**Response regulator (PP_3762), Pseudomonas putida**

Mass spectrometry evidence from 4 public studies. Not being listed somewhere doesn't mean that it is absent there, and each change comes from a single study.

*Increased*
engineered Pseudomonas putida KT2440 strain 2162 cells | gacA deletion vs parent strain | quantified only in gacA deletion (n=4)
Pseudomonas putida KT2440 engineered strain 2595 | 48 h vs 8 h in tubes | 2-fold (n=3)
Pseudomonas putida KT2440 cells in early exponential growth | 0.2 mM NaF vs no NaF in crcB deletion | 3.9-fold (n=3)

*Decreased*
Pseudomonas putida KT2440 cells | 50 uM PQQ vs DMSO, start-phase culture | 1.5-fold (n=4)